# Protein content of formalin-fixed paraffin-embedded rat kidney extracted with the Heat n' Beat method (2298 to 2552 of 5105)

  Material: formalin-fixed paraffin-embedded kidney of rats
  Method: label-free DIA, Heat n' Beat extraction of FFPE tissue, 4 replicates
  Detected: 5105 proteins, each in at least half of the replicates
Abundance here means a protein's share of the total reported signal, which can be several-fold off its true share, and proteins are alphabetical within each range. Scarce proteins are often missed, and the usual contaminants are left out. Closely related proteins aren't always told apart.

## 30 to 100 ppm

| Gene | Protein |
| --- | --- |
| Abcb1a |  |
| Cab39 | Calcium binding protein 39 |
| Ccar1 | Cell division cycle and apoptosis regulator protein 1 |
| Ccdc47 | PAT complex subunit CCDC47 |
| Ces1d | Carboxylesterase 1D |
| Clpb | ClpB family mitochondrial disaggregase |
| Des |  |
| Dpysl3 | Dihydropyrimidinase-related protein 3 |
| Drg1 |  |
| Edc4 | Enhancer of mRNA-decapping protein 4 |
| Efhd2 | EF-hand domain-containing protein D2 |
| Entpd2 | Ectonucleoside triphosphate diphosphohydrolase 2 |
| Gnl1 | Guanine nucleotide-binding protein-like 1 |
| Hnrnpdl | Heterogeneous nuclear ribonucleoprotein D-like |
| Impa2 | Inositol monophosphatase 2 |
| Impdh2 | Inosine-5'-monophosphate dehydrogenase 2 |
| Larp1 | La ribonucleoprotein 1, translational regulator |
| Luc7l2 |  |
| Mad1l1 | Mitotic arrest deficient 1 like 1 |
| Mecp2 | Methyl-CpG-binding protein 2 |
| Mia3 | MIA SH3 domain ER export factor 3 |
| Nckap1 | Nck-associated protein 1 |
| Nhlrc2 | NHL repeat-containing protein 2 |
| Nploc4 | Nuclear protein localization protein 4 homolog |
| Nup93 | Nuclear pore complex protein Nup93 |
| Ociad1 | OCIA domain-containing protein 1 |
| Pin1 |  |
| Psmg2 |  |
| Sec61b |  |
| Slco4c1 | Solute carrier organic anion transporter family member |
| Smarca4 | SWI/SNF-related matrix-associated actin-dependent regulator of chromatin subfamily A member 4 |
| Spcs3 | Signal peptidase complex subunit 3 |
| Srp72 | Signal recognition particle subunit SRP72 |
| Sts | Steryl-sulfatase |
| Uba3 | NEDD8-activating enzyme E1 catalytic subunit |

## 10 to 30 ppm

| Symbol | Description |
| --- | --- |
| Aak1 | AP2-associated protein kinase 1 |
| AC139642.2 | Uncharacterized protein |
| Acaca |  |
| Acox2 | Acyl-coenzyme A oxidase |
| Acyp2 | Acylphosphatase-2 |
| Aimp2 | Aminoacyl tRNA synthase complex-interacting multifunctional protein 2 |
| Akap12 | A-kinase anchor protein 12 |
| Alcam | CD166 antigen |
| Aldh5a1 | Succinate-semialdehyde dehydrogenase, mitochondrial |
| Anks4b | Ankyrin repeat and sterile alpha motif domain containing 4B |
| Ap3m1 | AP-3 complex subunit mu-1 |
| Apoh |  |
| Appl1 | Adaptor protein, phosphotyrosine interacting with PH domain and leucine zipper 1 |
| Arhgap24 | Rho GTPase-activating protein 24 |
| Arhgef1 | Rho guanine nucleotide exchange factor 1 |
| Arhgef12 | Rho guanine nucleotide exchange factor 12 |
| Asmtl | Acetylserotonin O-methyltransferase-like |
| Babam2 | BRISC and BRCA1-A complex member 2 |
| Bcl2l1 | Bcl-2-like protein 1 |
| Birc6 | Dual E2 ubiquitin-conjugating enzyme/E3 ubiquitin-protein ligase BIRC6 |
| Brox | BRO1 domain-containing protein BROX |
| C4 | Complement C4 |
| Cars2 | cysteine--tRNA ligase |
| Cbr4 | 3-oxoacyl-[acyl-carrier-protein] reductase |
| Cbx5 | Cbx5 protein |
| Ccdc124 | Coiled-coil domain containing 124 |
| Ccdc43 | Coiled-coil domain-containing protein 43 |
| Ccdc9 | Coiled-coil domain containing 9 |
| Cd38 | ADP-ribosyl cyclase/cyclic ADP-ribose hydrolase 1 |
| Cd9 | CD9 antigen |
| Cdk5rap3 | CDK5 regulatory subunit-associated protein 3 |
| Cherp |  |
| Chmp5 | Charged multivesicular body protein 5 |
| Ciao1 | Probable cytosolic iron-sulfur protein assembly protein CIAO1 |
| Cisd2 | CDGSH iron sulfur domain 2 |
| Cnpy3 | Protein canopy homolog 3 |
| Colgalt1 |  |
| Commd9 | COMM domain containing 9 |
| Copg2 | Coatomer subunit gamma |
| Cyb5r1 | NADH-cytochrome b5 reductase 1 |
| Dcakd | Dephospho-CoA kinase domain-containing protein |
| Dctn6 | Dynactin subunit 6 |
| Ddx20 | Probable ATP-dependent RNA helicase DDX20 |
| Diablol1 | Diablo IAP-binding mitochondrial protein |
| Dnajc7 | DnaJ homolog subfamily C member 7 |
| Dpm3 | Dolichol-phosphate mannosyltransferase subunit 3 |
| Dr1 | Protein Dr1 |
| Dsc2 | Desmocollin 2 |
| Dut | Deoxyuridine 5'-triphosphate nucleotidohydrolase |
| Dysf | Dysferlin |
| Eefsec | Selenocysteine-specific elongation factor |
| Eif2b5 | Translation initiation factor eIF2B subunit epsilon |
| Eif3m | Eukaryotic translation initiation factor 3 subunit M |
| Eif4e | Eukaryotic translation initiation factor 4E |
| Endod1 | Endonuclease domain containing 1 |
| ENSRNOG00000065048 |  |
| Epn1 | Epsin-1 |
| Etnppl | Ethanolamine-phosphate phospho-lyase |
| Exoc8 | Exocyst complex component 8 |
| F11r | Junctional adhesion molecule A |
| F2 | Prothrombin |
| Fhit | Bis(5'-adenosyl)-triphosphatase |
| Galt | Galactose-1-phosphate uridylyltransferase |
| Gapvd1 | GTPase activating protein and VPS9 domains 1 |
| Git1 | ARF GTPase-activating protein GIT1 |
| Gmppa | Mannose-1-phosphate guanylyltransferase regulatory subunit alpha |
| Golgb1 | Golgin B1 |
| Gpc4 | Glypican 4 |
| Grsf1 | G-rich sequence factor 1 |
| Gucy1b1 | Guanylate cyclase soluble subunit beta-1 |
| H6pd |  |
| Hbs1l | HBS1-like protein |
| Hmox2 | Heme oxygenase 2 |
| Hpcal1 | Hippocalcin-like protein 1 |
| Huwe1 | E3 ubiquitin-protein ligase HUWE1 |
| Icam2 | Intercellular adhesion molecule 2 |
| Inhca | Inhibitor of carbonic anhydrase |
| Irgc | Interferon-inducible GTPase 5 |
| Itih1 | Inter-alpha-trypsin inhibitor heavy chain H1 |
| Itpr1 | Inositol 1,4,5-trisphosphate receptor |
| Kng1 | Kininogen-1 |
| Lamtor3 | Ragulator complex protein LAMTOR3 |
| Lcn12 |  |
| Ldhal6b | L-lactate dehydrogenase |
| LOC102549852 |  |
| Manf | Mesencephalic astrocyte-derived neurotrophic factor |
| Map1lc3b | Microtubule-associated protein 1 light chain 3 beta |
| Mcam | Cell surface glycoprotein MUC18 |
| Mgst1 | Microsomal glutathione S-transferase 1 |
| Mia2 | Melanoma inhibitory activity protein 2 |
| Mipep | Mitochondrial intermediate peptidase |
| Mix23 | Protein MIX23 |
| Mms19 | MMS19 nucleotide excision repair protein |
| Mrpl18 | Large ribosomal subunit protein uL18m |
| Mrpl21 | Large ribosomal subunit protein bL21m |
| Mrps18b | Small ribosomal subunit protein mS40 |
| Mrps30 | Mitochondrial ribosomal protein S30 |
| Mrps35 | Mitochondrial ribosomal protein S35 |
| Msrb1 | Methionine-R-sulfoxide reductase B1 |
| Mt1 | Metallothionein-1 |
| Mthfr | Methylenetetrahydrofolate reductase |
| Mvd | Diphosphomevalonate decarboxylase |
| Myo5b | Myosin Vb |
| Nasp | Nuclear autoantigenic sperm protein |
| Naxd | ATP-dependent (S)-NAD(P)H-hydrate dehydratase |
| Ndrg3 | Protein NDRG3 |
| Necap2 | Adaptin ear-binding coat-associated protein 2 |
| Nes | Nestin |
| Nfu1 |  |
| Nqo2 | Ribosyldihydronicotinamide dehydrogenase [quinone] |
| Nras | GTPase NRas |
| Nrbp1 | Nuclear receptor binding protein 1 |
| Nubp1 | Cytosolic Fe-S cluster assembly factor NUBP1 |
| Nudt14 | Uridine diphosphate glucose pyrophosphatase NUDT14 |
| Nudt2 | Bis(5'-nucleosyl)-tetraphosphatase [asymmetrical] |
| Numb | Protein numb homolog |
| Ogn | Mimecan |
| Olfml1 | Olfactomedin-like protein 1 |
| Olfml3 | Olfactomedin-like protein 3 |
| P20759 | Ig gamma-1 chain C region |
| Pafah1b3 | Platelet-activating factor acetylhydrolase IB subunit alpha1 |
| Pald1 | Paladin |
| Paox | Polyamine oxidase |
| Papss1 | Bifunctional 3'-phosphoadenosine 5'-phosphosulfate synthase 1 |
| Patj | InaD-like protein |
| Pde12 | 2',5'-phosphodiesterase 12 |
| Pdlim7 | PDZ and LIM domain 7 |
| Pdxkl1 | Pyridoxal kinase |
| Pdzd11 |  |
| Pfdn6 | Prefoldin subunit 6 |
| Phactr4 | Phosphatase and actin regulator 4 |
| Phf5a | PHD finger-like domain-containing protein 5A |
| Pitpnb | Phosphatidylinositol transfer protein beta isoform |
| Plbd2 | Putative phospholipase B-like 2 |
| Plcb3 | 1-phosphatidylinositol 4,5-bisphosphate phosphodiesterase |
| Polr2b | DNA-directed RNA polymerase subunit beta |
| Pon2 | Serum paraoxonase/arylesterase 2 |
| Ppil1 | Peptidyl-prolyl cis-trans isomerase |
| Ppme1 | Protein phosphatase methylesterase 1 |
| Ppp1cc | Serine/threonine-protein phosphatase PP1-gamma catalytic subunit |
| Ppp2r1b | Serine/threonine-protein phosphatase 2A 65 kDa regulatory subunit A beta isoform |
| Prmt5 | Protein arginine N-methyltransferase 5 |
| Prodh | Proline dehydrogenase |
| Prpf3 | Pre-mRNA processing factor 3 |
| Prpf4 | U4/U6 small nuclear ribonucleoprotein Prp4 |
| Psma7 | Proteasome subunit alpha type |
| Psmf1 | Proteasome inhibitor PI31 subunit |
| Ptrhd1 | peptidyl-tRNA hydrolase |
| Pxdn | Peroxidasin |
| Pycr3 |  |
| Pym1 | PYM homolog 1, exon junction complex associated factor |
| Rad23a | UV excision repair protein RAD23 |
| Rbmx | RNA-binding motif protein, X chromosome |
| Rcn1 | Reticulocalbin-1 |
| Rheb | GTP-binding protein Rheb |
| Rnf123 | E3 ubiquitin-protein ligase RNF123 |
| Rock2 | Rho-associated protein kinase |
| RT1-Db1 | Rano class II histocompatibility antigen, D-1 beta chain |
| Scamp2 | Secretory carrier-associated membrane protein |
| Scrib | Protein scribble homolog |
| Sdc2 | Syndecan-2 |
| Sec23ip | SEC23-interacting protein |
| Sec24d | SEC24 homolog D, COPII coat complex component |
| Sema4b | Semaphorin 4B |
| Serpina3n | Serine protease inhibitor A3N |
| Sf3b6 | Splicing factor 3B subunit 6 |
| Sgk2 | Serine/threonine-protein kinase Sgk2 |
| Sh3glb1 | Endophilin-B1 |
| Skic8 | Superkiller complex protein 8 |
| Slc12a3 | Solute carrier family 12 member 3 |
| Slc22a1 | Solute carrier family 22 member 1 |
| Slc25a24 | Solute carrier family 25 member 24 |
| Slc6a8 | Sodium- and chloride-dependent creatine transporter 1 |
| Slirp | SRA stem-loop-interacting RNA-binding protein, mitochondrial |
| Smad2 | Mothers against decapentaplegic homolog 2 |
| Smarcb1 | SWI/SNF-related matrix-associated actin-dependent regulator of chromatin subfamily B member 1 |
| Smc3 | Structural maintenance of chromosomes protein |
| Snrpb2 | Small nuclear ribonucleoprotein polypeptide B2 |
| Snx17 | Sorting nexin-17 |
| Snx9 | Sorting nexin 9 |
| Son | Protein SON |
| Sorbs2 | Sorbin and SH3 domain containing 2 |
| Spcs2 | Signal peptidase complex subunit 2 |
| Spg7 | Mitochondrial inner membrane m-AAA protease component paraplegin |
| Srp14 | Signal recognition particle 14 kDa protein |
| Srp19 | Signal recognition particle 19 kDa protein |
| Srp68 | Signal recognition particle subunit SRP68 |
| Stk24 | Serine/threonine-protein kinase 24 |
| Strn | Striatin |
| Tapbp | TAP binding protein |
| Tbc1d13 | TBC1 domain family member 13 |
| Tecr |  |
| Thbs4 | Thrombospondin-4 |
| Timm22 | Mitochondrial import inner membrane translocase subunit Tim22 |
| Timm8a | Mitochondrial import inner membrane translocase subunit Tim8 A |
| Tmem205 | Transmembrane protein 205 |
| Tmem30a | Cell cycle control protein |
| Tmem43 | Transmembrane protein 43 |
| Tmpo | Solute carrier family 25 member 3 |
| Tmx1 | Thioredoxin-related transmembrane protein 1 |
| Tnks1bp1 | Tankyrase 1 binding protein 1 |
| Tp53rka | non-specific serine/threonine protein kinase |
| Tprkb | EKC/KEOPS complex subunit TPRKB |
| Tsg101 | Tumor susceptibility gene 101 protein |
| Ttll12 | Tubulin tyrosine ligase like 12 |
| Tubg1 | Tubulin gamma-1 chain |
| Uba6 | Ubiquitin-like modifier-activating enzyme 6 |
| Ube3a | Ubiquitin-protein ligase E3A |
| Ubl4a | Ubiquitin-like protein 4A |
| Upp1 | Uridine phosphorylase |
| Usp9x | ubiquitinyl hydrolase 1 |
| Vamp2 | Vesicle-associated membrane protein 2 |
| Vps13c | Vacuolar protein sorting 13 homolog C |
| Vps18 | Vacuolar protein sorting-associated protein 18 homolog |
| Vps26c | VPS26 endosomal protein sorting factor C |
| Vwa1 | von Willebrand factor A domain-containing protein 1 |
| Washc4 | WASH complex subunit 4 |
| Wdr13 | WD repeat domain 13 |
| Xrn2 | 5'-3' exoribonuclease |
| Zfp326 | DBIRD complex subunit ZNF326 |